pabpc1b, Polyadenylate-binding protein, Danio rerio [Q6P3L1]

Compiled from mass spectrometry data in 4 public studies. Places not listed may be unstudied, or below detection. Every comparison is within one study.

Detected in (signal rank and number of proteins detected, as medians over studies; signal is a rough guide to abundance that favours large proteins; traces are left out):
PAC2 cells [no. 160 of 6400 (1 study)]
liver [no. 580 of 5200 (1 study)]
embryo [no. 900 of 1500 (1 study)]
sperm [no. 1900 of 4700 (1 study)]